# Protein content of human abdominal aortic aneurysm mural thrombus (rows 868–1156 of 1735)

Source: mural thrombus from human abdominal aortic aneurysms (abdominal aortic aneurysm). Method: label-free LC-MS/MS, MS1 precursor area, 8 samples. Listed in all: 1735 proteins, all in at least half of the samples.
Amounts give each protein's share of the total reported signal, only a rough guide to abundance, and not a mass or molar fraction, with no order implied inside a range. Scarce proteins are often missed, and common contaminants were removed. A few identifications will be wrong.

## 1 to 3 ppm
Gene name	Name
ACAA2	3-ketoacyl-CoA thiolase, mitochondrial
ACOT2	Acyl-coenzyme A thioesterase 2, mitochondrial
ADD3	Gamma-adducin
AIF1	Allograft inflammatory factor 1
AK3	GTP:AMP phosphotransferase AK3, mitochondrial
AKR1B1	Aldo-keto reductase family 1 member B1
ALDH16A1	Aldehyde dehydrogenase family 16 member A1
ALDH7A1	Alpha-aminoadipic semialdehyde dehydrogenase
ALOX12	Polyunsaturated fatty acid lipoxygenase ALOX12
ANXA6	Annexin A6
AP2B1	AP-2 complex subunit beta
ARCN1	Archain 1, isoform CRA_a
ARF4	ADP-ribosylation factor 4
ASL	Argininosuccinate lyase
ASPH	Aspartyl/asparaginyl beta-hydroxylase
ASS1	Argininosuccinate synthase
ATL3	Atlastin-3
ATOX1	Copper transport protein ATOX1
ATP2A3	Sarcoplasmic/endoplasmic reticulum calcium ATPase 3
ATP5F1D	ATP synthase F(1) complex subunit delta, mitochondrial
ATP5PD	ATP synthase peripheral stalk subunit d, mitochondrial
ATP5PO	ATP synthase peripheral stalk subunit OSCP, mitochondrial
BCAM	Basal cell adhesion molecule
BCHE	Cholinesterase
BCKDHA	2-oxoisovalerate dehydrogenase subunit alpha, mitochondrial
BOLA2	BolA-like protein 2
BSG	Basigin
C19orf10	UPF0556 protein C19orf10
CAB39	Calcium-binding protein 39
CAP2	Adenylyl cyclase-associated protein 2
CBR3	Carbonyl reductase [NADPH] 3
CD109	CD109 antigen
CD74	HLA class II histocompatibility antigen gamma chain
CDC37	Hsp90 co-chaperone Cdc37
CETP	Cholesteryl ester transfer protein
CISD2	CDGSH iron-sulfur domain-containing protein 2
CMBL	Carboxymethylenebutenolidase homolog
CNDP1	Beta-Ala-His dipeptidase
COL1A1	Collagen alpha-1(I) chain
COL6A1	Collagen alpha-1(VI) chain
COL6A2	Collagen alpha-2(VI) chain
COPB1	Coatomer subunit beta
COX5A	Cytochrome c oxidase subunit 5A, mitochondrial
CPA3	Mast cell carboxypeptidase A
CPNE1	Copine-1
CPVL	Probable serine carboxypeptidase CPVL
CRTAC1	Cartilage acidic protein 1
CRYAB	Alpha-crystallin B chain
CRYL1	Lambda-crystallin homolog
CS	Citrate synthase, mitochondrial
CTPS2	CTP synthase 2
CTSA	Lysosomal protective protein
CYC1	Cytochrome c1, heme protein, mitochondrial
CYCS	Cytochrome c
DAB2	Disabled homolog 2
DAG1	Dystroglycan 1
DARS1	Aspartate--tRNA ligase, cytoplasmic
DDX17	Probable ATP-dependent RNA helicase DDX17
DDX39B	Spliceosome RNA helicase DDX39B
DDX3X	ATP-dependent RNA helicase DDX3X
DEFA1	Neutrophil defensin 1
DES	Desmin
DIAPH1	Protein diaphanous homolog 1
DNM1L	Dynamin-1-like protein
DNPH1	2'-deoxynucleoside 5'-phosphate N-hydrolase 1
DPP7	Dipeptidyl peptidase 2
DUSP3	Dual specificity protein phosphatase 3
DYSF	Dysferlin
EFHD2	EF-hand domain-containing protein D2
ENDOD1	Endonuclease domain-containing 1 protein
EPS15	Epidermal growth factor receptor substrate 15
ERP44	Endoplasmic reticulum resident protein 44
ETFB	Electron transfer flavoprotein subunit beta
F11	Coagulation factor XI
FAM114A1	Protein NOXP20
FAM120A	Constitutive coactivator of PPAR-gamma-like protein 1
FAM162A	Protein FAM162A
FASN	Fatty acid synthase
FCN2	Ficolin-2
FERMT2	Fermitin family homolog 2
FHL3	Four and a half LIM domains protein 3
FKBP1A	Peptidyl-prolyl cis-trans isomerase FKBP1A
FLII	Protein flightless-1 homolog
FN3KRP	Ketosamine-3-kinase
FUBP1	Far upstream element-binding protein 1
GAA	Lysosomal alpha-glucosidase
GBE1	1,4-alpha-glucan-branching enzyme
GCA	Grancalcin
GCLM	Glutamate--cysteine ligase regulatory subunit
GFPT1	Glutamine--fructose-6-phosphate aminotransferase [isomerizing] 1
GGCT	Gamma-glutamylcyclotransferase
GJA1	Gap junction alpha-1 protein
GLRX3	Glutaredoxin-3
GLUL	Glutamine synthetase
GMFG	Glia maturation factor gamma
GNA11	Guanine nucleotide-binding protein subunit alpha-11
GNB2	Guanine nucleotide-binding protein G(I)/G(S)/G(T) subunit beta-2
GOT1	Aspartate aminotransferase, cytoplasmic
GOT2	Aspartate aminotransferase, mitochondrial
GPD1L	Glycerol-3-phosphate dehydrogenase 1-like protein
GSTM2	Glutathione S-transferase Mu 2
GSTT1	Glutathione S-transferase theta-1
GUK1	Guanylate kinase
GYPC	Glycophorin-C
HAAO	3-hydroxyanthranilate 3,4-dioxygenase
HDGF	Hepatoma-derived growth factor
HDHD2	Haloacid dehalogenase-like hydrolase domain-containing protein 2
HEBP2	Heme-binding protein 2
HK3	Hexokinase-3
HLA-B	HLA class I histocompatibility antigen, B alpha chain
HLA-DRA	HLA class II histocompatibility antigen, DR alpha chain
HMBS	Porphobilinogen deaminase
HMOX1	Heme oxygenase 1
HNRNPC	Heterogeneous nuclear ribonucleoproteins C1/C2
HNRNPH1	Heterogeneous nuclear ribonucleoprotein H
HNRNPL	Heterogeneous nuclear ribonucleoprotein L
HNRNPR	Heterogeneous nuclear ribonucleoprotein R
HNRNPU	Heterogeneous nuclear ribonucleoprotein U
HP1BP3	Heterochromatin protein 1-binding protein 3
HPSE	Heparanase
HSD17B4	Peroxisomal multifunctional enzyme type 2
HSPE1	10 kDa heat shock protein, mitochondrial
HYOU1	Hypoxia up-regulated protein 1
IGFBP6	Insulin-like growth factor-binding protein 6
IGFBP7	Insulin-like growth factor-binding protein 7
ILF2	Interleukin enhancer-binding factor 2
IMMT	MICOS complex subunit MIC60
INF2	Inverted formin-2
IPO7	Importin-7
IRAG1	Inositol 1,4,5-triphosphate receptor associated 1
IST1	IST1 homolog
ITGA2	Integrin alpha-2
ITGA3	Integrin alpha-3
ITGA7	Integrin alpha-7
ITGA8	Integrin alpha-8
ITPR1	Inositol 1,4,5-trisphosphate-gated calcium channel ITPR1
K7N7A8	Ubiquitin carboxyl-terminal hydrolase MINDY
KCTD12	BTB/POZ domain-containing protein KCTD12
KLC1	Kinesin light chain 1
L3HYPDH	Trans-3-hydroxy-L-proline dehydratase
LAMA2	Laminin subunit alpha-2
LCAT	Phosphatidylcholine-sterol acyltransferase
LMAN1	Protein ERGIC-53
LMOD1	Leiomodin-1
LRPAP1	Alpha-2-macroglobulin receptor-associated protein
LRRC59	Leucine-rich repeat-containing protein 59
LYN	Tyrosine-protein kinase Lyn
LYVE1	Lymphatic vessel endothelial hyaluronic acid receptor 1
LZIC	Protein LZIC
MACROH2A1	Core histone macro-H2A.1
MANF	Mesencephalic astrocyte-derived neurotrophic factor
MAP4	Microtubule-associated protein 4
MARCKS	Myristoylated alanine-rich C-kinase substrate
MCTS1	Malignant T-cell-amplified sequence 1
ME2	NAD-dependent malic enzyme, mitochondrial
METTL7A	Methyltransferase-like protein 7A
MLEC	Malectin
MMP2	72 kDa type IV collagenase
MMP8	Neutrophil collagenase
MRC2	C-type mannose receptor 2
MST1	Hepatocyte growth factor-like protein alpha chain
MTAP	S-methyl-5'-thioadenosine phosphorylase
NANS	N-acetylneuraminate-9-phosphate synthase
NAP1L4	Nucleosome assembly protein 1-like 4
NDUFS1	NADH-ubiquinone oxidoreductase 75 kDa subunit, mitochondrial
NDUFS6	NADH dehydrogenase [ubiquinone] iron-sulfur protein 6, mitochondrial
NIBAN1	Protein Niban 1
NNT	NAD(P) transhydrogenase, mitochondrial
NUCB1	Nucleobindin-1
NUDT16	U8 snoRNA-decapping enzyme
OLFM4	Olfactomedin-4
OSTF1	Osteoclast-stimulating factor 1
PACSIN2	Protein kinase C and casein kinase substrate in neurons protein 2
PALLD	Palladin
PARP1	Poly [ADP-ribose] polymerase 1
PCBP2	Poly(rC)-binding protein 2
PCDH7	Protocadherin-7
PDCD5	Programmed cell death protein 5
PDLIM3	PDZ and LIM domain protein 3
PDLIM7	PDZ and LIM domain protein 7
PHB2	Prohibitin-2
PHPT1	14 kDa phosphohistidine phosphatase
PIGR	Polymeric immunoglobulin receptor
PIN1	Peptidyl-prolyl cis-trans isomerase NIMA-interacting 1
PITPNB	Phosphatidylinositol transfer protein beta isoform
PLAA	Phospholipase A-2-activating protein
PLBD1	Phospholipase B-like 1
PLCG2	1-phosphatidylinositol 4,5-bisphosphate phosphodiesterase gamma-2
PLEKHO2	Pleckstrin homology domain-containing family O member 2
PLIN4	Perilipin-4
POGLUT3	Protein O-glucosyltransferase 3
PPFIBP1	Liprin-beta-1
PPME1	Protein phosphatase methylesterase 1
PRG4	Proteoglycan 4
PRRC1	Protein PRRC1
PSMB10	Proteasome subunit beta type-10
PSMB9	Proteasome subunit beta type-9
PSMD12	26S proteasome non-ATPase regulatory subunit 12
PSMD3	26S proteasome non-ATPase regulatory subunit 3
PSMD8	26S proteasome non-ATPase regulatory subunit 8
PSMD9	26S proteasome non-ATPase regulatory subunit 9
PTMA	Thymosin alpha-1
PTPN11	Tyrosine-protein phosphatase non-receptor type 11
PTX3	Pentraxin-related protein PTX3
PURA	Transcriptional activator protein Pur-alpha
QARS1	Glutamine--tRNA ligase
QDPR	Dihydropteridine reductase
RAB18	Ras-related protein Rab-18
RAB1B	Ras-related protein Rab-1B
RAB6A	Ras-related protein Rab-6A
RALB	Ras-related protein Ral-B
RAP2B	Ras-related protein Rap-2b
RBBP7	Histone-binding protein RBBP7
RCN1	Reticulocalbin-1
RDH11	Retinol dehydrogenase 11
RDX	Radixin
RHOG	Rho-related GTP-binding protein RhoG
RNPEP	Aminopeptidase B
RPL4	Large ribosomal subunit protein uL4
RPLP0	Large ribosomal subunit protein uL10
RPLP1	Large ribosomal subunit protein P1
RPN2	Dolichyl-diphosphooligosaccharide--protein glycosyltransferase subunit 2
RPS18	Small ribosomal subunit protein uS13
RPS28	Small ribosomal subunit protein eS28
RPSA	Small ribosomal subunit protein uS2
RRAS	Ras-related protein R-Ras
RTCB	RNA-splicing ligase RtcB homolog
RTN1	Reticulon-1
RUVBL1	RuvB-like 1
RUVBL2	RuvB-like 2
SCARB2	Lysosome membrane protein 2
SCRN1	Secernin-1
SELENOF	Selenoprotein F
SELP	P-selectin
SERPINA5	Plasma serine protease inhibitor
SERPINB6	Serpin B6
SERPINH1	Serpin H1
SFRP1	Secreted frizzled-related protein 1
SFXN3	Sideroflexin-3
SGCD	Delta-sarcoglycan
SLC25A12	Electrogenic aspartate/glutamate antiporter SLC25A12, mitochondrial
SLC25A24	Mitochondrial adenyl nucleotide antiporter SLC25A24
SLC3A2	Amino acid transporter heavy chain SLC3A2
SNAP23	Synaptosomal-associated protein 23
SNRPD3	Small nuclear ribonucleoprotein Sm D3
SNX2	Sorting nexin-2
SNX3	Sorting nexin-3
SNX9	Sorting nexin-9
SORBS1	Sorbin and SH3 domain-containing protein 1
SORBS2	Sorbin and SH3 domain-containing protein 2
SORT1	Sortilin
SPARC	SPARC
SPP2	Secreted phosphoprotein 24
SSR4	Translocon-associated protein subunit delta
STAT3	Signal transducer and activator of transcription 3
STIM1	Stromal interaction molecule 1
STK24	Serine/threonine-protein kinase 24
STT3A	Dolichyl-diphosphooligosaccharide--protein glycosyltransferase subunit STT3A
STX12	Syntaxin-12
STX7	Syntaxin-7
STXBP1	Syntaxin-binding protein 1
SUB1	Activated RNA polymerase II transcriptional coactivator p15
SUN2	SUN domain-containing protein 2
TFRC	Transferrin receptor protein 1
TIMP3	Metalloproteinase inhibitor 3
TJP2	Tight junction protein 2
TLN2	Talin-2
TMED2	Transmembrane emp24 domain-containing protein 2
TMOD3	Tropomodulin-3
TMX1	Thioredoxin-related transmembrane protein 1
TMX3	Protein disulfide-isomerase TMX3
TNXB	Tenascin-X
TRIM25	E3 ubiquitin/ISG15 ligase TRIM25
TXNDC5	Thioredoxin domain-containing protein 5
TXNRD1	Thioredoxin reductase 1, cytoplasmic
UBAC1	Ubiquitin-associated domain-containing protein 1
UBE2K	Ubiquitin-conjugating enzyme E2 K
UBE2O	(E3-independent) E2 ubiquitin-conjugating enzyme
UBE2V2	Ubiquitin-conjugating enzyme E2 variant 2
UCHL3	Ubiquitin carboxyl-terminal hydrolase isozyme L3
UFM1	Ubiquitin-fold modifier 1
UGGT1	UDP-glucose:glycoprotein glucosyltransferase 1
UNC13D	Protein unc-13 homolog D
UQCRB	Cytochrome b-c1 complex subunit 7
USP15	Ubiquitin carboxyl-terminal hydrolase 15
XRCC5	X-ray repair cross-complementing protein 5
XRCC6	X-ray repair cross-complementing protein 6
YBX1	Nuclease-sensitive element-binding protein 1
YOD1	Ubiquitin thioesterase OTU1